# NOC4 (Ribosome biosynthesis protein), Candida albicans [A0A1D8PI20]

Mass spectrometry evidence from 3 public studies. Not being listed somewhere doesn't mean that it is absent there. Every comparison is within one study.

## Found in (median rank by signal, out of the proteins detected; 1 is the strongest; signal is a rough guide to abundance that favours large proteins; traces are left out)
- cultured cells; rank 1400 of 4300 (1 study)
- bone marrow-derived macrophages (Mus musculus with Candida albicans); rank 6200 of 9300 (1 study)

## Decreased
- Lee medium vs YNB minimal medium — Candida albicans SC5314 cells — 3.6-fold (n=4)